**Protein composition of fresh-frozen adult rat testis [1-521 of 3131]**

Testes from adult rats were halved, and one half was snap-frozen instead of being formalin-fixed and paraffin-embedded. Protein digests of the frozen whole tissue were analysed by data-independent acquisition mass spectrometry. The list ranks the proteins detected in fresh-frozen testis.

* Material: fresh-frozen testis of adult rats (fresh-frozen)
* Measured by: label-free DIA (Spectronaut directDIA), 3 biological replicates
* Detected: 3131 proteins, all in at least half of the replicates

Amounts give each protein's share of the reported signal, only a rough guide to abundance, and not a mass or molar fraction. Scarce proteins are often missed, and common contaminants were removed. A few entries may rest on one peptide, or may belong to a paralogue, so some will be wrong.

| gene | amount (%) |
| --- | --- |
| Actb | 1.4 |
| H4c2 | 1.2 |
| Alb | 1.1 |
| LOC500473 | 0.89 |
| H2aj/H2ac25 | 0.89 |
| Hspa1l | 0.81 |
| Fabp5 | 0.75 |
| ENSRNOG00000068034 | 0.7 |
| Hba-a1 | 0.7 |
| Hbb | 0.62 |
| Diablol1 | 0.54 |
| Hsp90aa1 | 0.52 |
| Col1a1 | 0.52 |
| Calr | 0.45 |
| Prdx1 | 0.44 |
| Odf1 | 0.41 |
| Hsp90b1 | 0.41 |
| Rps27a | 0.39 |
| Gsta3 | 0.38 |
| Tuba1a | 0.38 |
| Hsp90ab1 | 0.38 |
| Actbl2 | 0.37 |
| H3-3b | 0.36 |
| Tubb5 | 0.36 |
| Pdia3 | 0.36 |
| Ppia | 0.36 |
| Atp5f1a | 0.36 |
| Gstm2 | 0.34 |
| H1f2 | 0.34 |
| Tf | 0.34 |
| Ywhah | 0.33 |
| Hspa5 | 0.33 |
| Hspa2 | 0.33 |
| Hspa8 | 0.31 |
| Ldha | 0.3 |
| Ddx39a | 0.3 |
| Tubb4b | 0.3 |
| Ldhb | 0.29 |
| Eef1a1 | 0.29 |
| Fabp9 | 0.28 |
| Hspe1 | 0.28 |
| Pebp1 | 0.28 |
| Slc25a5 | 0.28 |
| Tubb1 | 0.28 |
| Park7 | 0.27 |
| Nme2 | 0.26 |
| Gapdh | 0.25 |
| H1-5 | 0.25 |
| Acta2 | 0.23 |
| Eno1 | 0.23 |
| Fabp3 | 0.22 |
| Dlat | 0.22 |
| Gpx4 | 0.21 |
| Cox4i1 | 0.21 |
| Vim | 0.21 |
| Eef2 | 0.21 |
| Mup5 | 0.2 |
| Asrgl1 | 0.2 |
| Acaa2 | 0.2 |
| Pkm | 0.2 |
| Prdx6 | 0.2 |
| Atp5f1b | 0.2 |
| P02761 | 0.19 |
| Dbi | 0.19 |
| Gulo | 0.19 |
| Gstm5 | 0.19 |
| Vcp | 0.19 |
| Vdac2 | 0.19 |
| Hadhb | 0.19 |
| Prdx2 | 0.19 |
| Nasp | 0.19 |
| Pgp | 0.18 |
| Hmgcs2 | 0.18 |
| Mt-co2 | 0.17 |
| Hint1 | 0.17 |
| Slc2a3 | 0.17 |
| Hmgcs1 | 0.16 |
| Hnrnpa2b1 | 0.16 |
| Pabpc1 | 0.16 |
| Cct3 | 0.16 |
| Tkt | 0.16 |
| Ahnak | 0.16 |
| Ivd | 0.16 |
| Ptges3 | 0.16 |
| Eif4a2 | 0.15 |
| Rpl6 | 0.15 |
| H1-1 | 0.15 |
| Cct2 | 0.15 |
| Arf3/Arf1 | 0.14 |
| Eif5a | 0.14 |
| Rps3 | 0.14 |
| Hnrnpk | 0.14 |
| Tpm1 | 0.14 |
| Mif | 0.14 |
| Rps16 | 0.13 |
| Calm1/Calm2/Calm3 | 0.13 |
| H2bc1 | 0.13 |
| Eftud2 | 0.13 |
| Abce1 | 0.13 |
| Rpl7a | 0.13 |
| Col1a2 | 0.13 |
| Mdh1 | 0.13 |
| Pgk1 | 0.13 |
| Ass1 | 0.13 |
| Nap1l1 | 0.13 |
| Slc25a31 | 0.13 |
| Serpina1 | 0.13 |
| Rpl10a | 0.13 |
| Ces1d | 0.12 |
| Tuba3a | 0.12 |
| Rpl34 | 0.12 |
| Aldoa | 0.12 |
| Ywhae | 0.12 |
| Prdx5 | 0.12 |
| Gsta4 | 0.12 |
| Akr1b1 | 0.12 |
| Rpsa | 0.12 |
| Rpl4 | 0.12 |
| Tcp1 | 0.12 |
| Eno3 | 0.12 |
| Sod1 | 0.12 |
| Serpina3l | 0.12 |
| Eef1b2 | 0.12 |
| Glul | 0.11 |
| Cct5 | 0.11 |
| Idi1 | 0.11 |
| Ppib | 0.11 |
| Rps2 | 0.11 |
| Cfl1 | 0.11 |
| Gstm7 | 0.11 |
| Ran | 0.11 |
| Sucla2 | 0.11 |
| Hbb-b1 | 0.11 |
| Hnrnpu | 0.11 |
| Rpl36l3 | 0.11 |
| Cs | 0.11 |
| Prkcsh | 0.11 |
| Ptpa | 0.11 |
| Tubb3 | 0.11 |
| Aldoart2 | 0.11 |
| Rps4x | 0.1 |
| Rab11b | 0.1 |
| Rps13 | 0.1 |
| Dld | 0.1 |
| Rps9 | 0.1 |
| Gdi2 | 0.1 |
| Tbca | 0.1 |
| Cox5b | 0.1 |
| Rps25 | 0.1 |
| Akap4 | 0.1 |
| Rps6 | 0.1 |
| Prxl2a | 0.1 |
| Cltc | 0.1 |
| Ahcy | 0.098 |
| Rpl26 | 0.097 |
| Isyna1 | 0.097 |
| Canx | 0.097 |
| Cct6a | 0.097 |
| Rpl18 | 0.096 |
| Fau | 0.095 |
| Ncl | 0.094 |
| Nmes1 | 0.094 |
| Hspd1 | 0.094 |
| Cct4 | 0.094 |
| Pcbp2 | 0.094 |
| Cct8 | 0.094 |
| Rpl8 | 0.092 |
| Ctsd | 0.091 |
| Hagh | 0.091 |
| Myl6 | 0.091 |
| Cct7 | 0.091 |
| Rack1 | 0.091 |
| Rpl12 | 0.09 |
| Ube2n | 0.09 |
| Dstn | 0.089 |
| Ppa1 | 0.089 |
| Fasn | 0.089 |
| Hadha | 0.089 |
| Mug1 | 0.088 |
| Ipo5 | 0.088 |
| Rpl23a | 0.088 |
| Dcn | 0.087 |
| Pycr3 | 0.087 |
| Sccpdh | 0.087 |
| Hnrnpa3 | 0.087 |
| Rpl38 | 0.087 |
| Rps12l12 | 0.086 |
| A1i3 | 0.085 |
| Rps3a | 0.085 |
| Rps18 | 0.085 |
| Trap1 | 0.085 |
| Srsf2 | 0.084 |
| Apoe | 0.084 |
| Cbr1 | 0.084 |
| Tpm2 | 0.084 |
| Tpi1 | 0.083 |
| Hnrnpdl | 0.083 |
| Rpl13 | 0.083 |
| Aco2 | 0.083 |
| Rplp2 | 0.082 |
| Hprt1 | 0.082 |
| Rps20 | 0.082 |
| Mtch2 | 0.082 |
| Odf2 | 0.082 |
| Cisd1 | 0.081 |
| Rplp0 | 0.081 |
| Hspa4l | 0.081 |
| Rpl31 | 0.081 |
| Mdh2 | 0.08 |
| Cycs | 0.08 |
| H2az1 | 0.079 |
| Rps15a | 0.079 |
| Phgdh | 0.079 |
| Cox5a | 0.079 |
| Glrx3 | 0.078 |
| ENSRNOG00000066766 | 0.078 |
| Hnrnpd | 0.077 |
| Ttr | 0.077 |
| Cand1 | 0.077 |
| Rpl11 | 0.077 |
| Dlst | 0.077 |
| Rps26l4 | 0.077 |
| Serpina3k | 0.077 |
| Trim28 | 0.077 |
| Stip1 | 0.076 |
| Uchl1 | 0.076 |
| Ywhaz | 0.076 |
| Fus | 0.076 |
| Rpl7 | 0.076 |
| Rpl27 | 0.076 |
| Cyct | 0.076 |
| St13 | 0.075 |
| Khdrbs3 | 0.075 |
| Oat | 0.075 |
| Ybx2 | 0.074 |
| Aldh1a1 | 0.074 |
| Npc2 | 0.074 |
| Rpl35a | 0.074 |
| Arl3 | 0.074 |
| Col6a2 | 0.074 |
| Eef1g | 0.074 |
| Tufm | 0.073 |
| Psmb1 | 0.072 |
| Rpl35 | 0.072 |
| Ddx5 | 0.072 |
| Lgals1 | 0.071 |
| Myh11 | 0.071 |
| Prdx3 | 0.071 |
| Sfpq | 0.071 |
| Uqcrc1 | 0.071 |
| Vdac3 | 0.071 |
| Hnrnph1 | 0.071 |
| Dbil5 | 0.071 |
| Hnrnpl | 0.071 |
| Psat1 | 0.07 |
| Phb2 | 0.07 |
| Hyou1 | 0.07 |
| Rhoa | 0.07 |
| Cyc1 | 0.069 |
| Psma1 | 0.069 |
| Atp5f1c | 0.069 |
| Ace | 0.068 |
| Oaz3 | 0.068 |
| Col6a1 | 0.068 |
| Rpl27a | 0.067 |
| Ube2d3 | 0.067 |
| Pgrmc1 | 0.067 |
| Cox6c2 | 0.067 |
| Fuca1 | 0.067 |
| Hmgb2 | 0.066 |
| Srsf3 | 0.066 |
| Vapa | 0.065 |
| LOC134480579 | 0.065 |
| Rps8 | 0.065 |
| Hsd17b4 | 0.064 |
| Ube2v1 | 0.064 |
| Anxa6 | 0.064 |
| Rpl14 | 0.063 |
| Rgs6 | 0.063 |
| Hpx | 0.063 |
| Actn4 | 0.063 |
| Stmn1 | 0.063 |
| Dnpep | 0.063 |
| Hnrnpm | 0.063 |
| Glo1 | 0.062 |
| Msn | 0.062 |
| AABR07025928.1 | 0.062 |
| Anxa5 | 0.062 |
| Acsbg1 | 0.062 |
| Psma4 | 0.061 |
| Acadm | 0.061 |
| ENSRNOG00000069655 | 0.061 |
| Gstt3 | 0.061 |
| Pgam1 | 0.061 |
| Alyref | 0.061 |
| Capzb | 0.06 |
| Lmna | 0.06 |
| Me1 | 0.06 |
| Phb1 | 0.06 |
| Atp5po | 0.06 |
| H1-9 | 0.06 |
| Rap1a | 0.06 |
| Pdia6 | 0.06 |
| Rps19 | 0.059 |
| Pcbp1 | 0.059 |
| Gapdhl10 | 0.059 |
| Rpl24 | 0.059 |
| Tcp11 | 0.059 |
| Akr1a1 | 0.059 |
| Acot7 | 0.059 |
| Hdac1 | 0.059 |
| Spink2 | 0.059 |
| Gkap1 | 0.058 |
| Wdr1 | 0.058 |
| Kpnb1 | 0.058 |
| Acp1 | 0.058 |
| Atox1 | 0.058 |
| Aldh6a1 | 0.058 |
| Gpi | 0.058 |
| Cyp17a1 | 0.057 |
| Col6a3 | 0.057 |
| Srsf1 | 0.057 |
| Ak2 | 0.057 |
| Rbm3 | 0.057 |
| Ddost | 0.057 |
| Ctsa | 0.057 |
| Sod2 | 0.057 |
| Capza1 | 0.056 |
| Hnrnpc | 0.056 |
| Syncrip | 0.056 |
| Spa17 | 0.056 |
| Rps28 | 0.056 |
| Ca2 | 0.056 |
| Acyp1 | 0.055 |
| Pnp | 0.055 |
| Npm1 | 0.055 |
| C3 | 0.055 |
| Gstm1 | 0.054 |
| Lum | 0.054 |
| Oscp1 | 0.054 |
| Ranbp1 | 0.054 |
| Hadh | 0.054 |
| Tagln2 | 0.054 |
| Tkfc | 0.054 |
| Rpl17 | 0.054 |
| H1-6 | 0.054 |
| Rpl5 | 0.054 |
| Ipo4 | 0.054 |
| Slc25a4 | 0.054 |
| Rpl9 | 0.054 |
| Uqcrb | 0.053 |
| Rps21 | 0.053 |
| Pdhb | 0.053 |
| Fdxr | 0.052 |
| Lin28b | 0.052 |
| Hacl1 | 0.052 |
| Pfn1 | 0.052 |
| Aldh9a1 | 0.052 |
| Prkaca | 0.052 |
| Rpl22 | 0.052 |
| Suclg1 | 0.052 |
| Tst | 0.052 |
| Hsd17b10 | 0.051 |
| Cfap36 | 0.051 |
| Glb1l3 | 0.051 |
| Psip1 | 0.051 |
| Eif4a1 | 0.051 |
| A1m | 0.051 |
| Spata20 | 0.051 |
| Gstp1 | 0.051 |
| Apoa1 | 0.051 |
| Psma7 | 0.05 |
| Lancl1 | 0.05 |
| Tubb2a | 0.05 |
| Crat | 0.05 |
| Gstm6 | 0.05 |
| Rpl15 | 0.05 |
| Atp5f1d | 0.05 |
| Rac1 | 0.049 |
| Anxa2 | 0.049 |
| Lman2 | 0.049 |
| Hspa4 | 0.049 |
| Tardbp | 0.049 |
| Pa2g4 | 0.049 |
| Irgc | 0.049 |
| Gda | 0.049 |
| Psma2 | 0.048 |
| Cap1 | 0.048 |
| Rpl13a | 0.048 |
| Fkbp1a | 0.048 |
| Myh9 | 0.048 |
| Rpl19 | 0.047 |
| Ropn1l | 0.047 |
| Arhgdia | 0.047 |
| Mtpn | 0.047 |
| Cpt2 | 0.047 |
| Acrbp | 0.047 |
| Rab7a | 0.047 |
| Oxct2a | 0.047 |
| Rpl3 | 0.047 |
| Ap2b1 | 0.047 |
| Tpp2 | 0.047 |
| Ddah1 | 0.047 |
| Cox7a2 | 0.047 |
| Elob | 0.046 |
| Pc | 0.046 |
| Gm2a | 0.046 |
| H2ax | 0.046 |
| Cirbp | 0.046 |
| Tmpo | 0.046 |
| Rps7 | 0.046 |
| Rps17 | 0.046 |
| Usp5 | 0.046 |
| Mgst1 | 0.045 |
| Prss33 | 0.045 |
| Adk | 0.045 |
| Gfus | 0.045 |
| Actl7b | 0.045 |
| Ppp1r7 | 0.045 |
| Hspa9 | 0.045 |
| Ube2i | 0.045 |
| Psma6 | 0.045 |
| Thop1 | 0.045 |
| Pdia4 | 0.045 |
| Psma3 | 0.045 |
| Rpl23 | 0.045 |
| Hnrnpf | 0.045 |
| Erp29 | 0.044 |
| Rps11 | 0.044 |
| Glipr1l1 | 0.044 |
| Uqcrc2 | 0.044 |
| Ptms | 0.044 |
| Hp | 0.044 |
| Atp5pb | 0.044 |
| Snrpd1 | 0.044 |
| Anp32b | 0.044 |
| Cav1 | 0.044 |
| Cap2 | 0.044 |
| Ces1dl1 | 0.044 |
| Sri | 0.043 |
| Snrpd2 | 0.043 |
| Dpysl2 | 0.043 |
| Rpn1 | 0.043 |
| Ptbp1 | 0.043 |
| Rpl10l | 0.043 |
| Cabs1 | 0.043 |
| Ywhab | 0.043 |
| Naxe | 0.043 |
| Cd59 | 0.043 |
| Srsf4 | 0.043 |
| Tecr | 0.043 |
| Atic | 0.043 |
| Carhsp1 | 0.043 |
| Eif1 | 0.043 |
| Col6a5 | 0.043 |
| Lrrc59 | 0.043 |
| Dars1 | 0.042 |
| Rnh1 | 0.042 |
| Arpc4 | 0.042 |
| Psmc3 | 0.042 |
| Fkbp4 | 0.042 |
| Vdac1 | 0.042 |
| Ywhaq | 0.042 |
| Ahsg | 0.042 |
| Atp5mf | 0.042 |
| Bcat2 | 0.042 |
| Acly | 0.042 |
| Creld2 | 0.042 |
| Scp2 | 0.042 |
| Psmb7 | 0.042 |
| Reep6 | 0.042 |
| Rpl32 | 0.041 |
| Idh1 | 0.041 |
| Ephx1 | 0.041 |
| Rpl36a | 0.041 |
| Xpnpep1 | 0.041 |
| Cat | 0.041 |
| P4hb | 0.041 |
| Prpf19 | 0.041 |
| Lypd10 | 0.041 |
| Txn | 0.041 |
| Rab5a | 0.041 |
| Rpl10-ps14 | 0.041 |
| Shcbp1l | 0.041 |
| P20759 | 0.041 |
| Adh5 | 0.041 |
| Vcl | 0.04 |
| Rps23 | 0.04 |
| Uba1 | 0.04 |
| Calu | 0.04 |
| Ndufa4 | 0.04 |
| Pacc1 | 0.04 |
| Srsf7 | 0.04 |
| Hnrnpa0 | 0.04 |
| Ssr1 | 0.04 |
| Ogn | 0.039 |
| Selenbp1 | 0.039 |
| Cabyr | 0.039 |
| Pafah1b1 | 0.039 |
| Snrpd3 | 0.039 |
| Sarnp | 0.039 |
| Pafah1b2 | 0.039 |
| Tmem109 | 0.039 |
| Immt | 0.039 |
| Uqcrfs1 | 0.039 |
| Tsn | 0.039 |
| Hist3h2ba | 0.039 |
| Nedd8 | 0.039 |
| Atp2a1 | 0.039 |
| Rab2a | 0.039 |
| Pgd | 0.038 |
| Rps5 | 0.038 |
| Mapk15 | 0.038 |
| Tmx4 | 0.038 |
| Atp5me | 0.038 |
| Ndufs1 | 0.038 |
| Nrdc | 0.038 |
| Tmsb10 | 0.038 |
| Eif4a3 | 0.038 |
| Hmgb1 | 0.038 |
| Ppp1cc | 0.038 |

Germ-cell and sperm proteins such as outer dense fiber protein 1, the testis fatty acid-binding protein Fabp9 and the spermatogenic chaperones Hspa2 and Hspa1l rank high, together with histones. Albumin, transferrin and hemoglobin reflect blood and interstitial fluid in the tissue.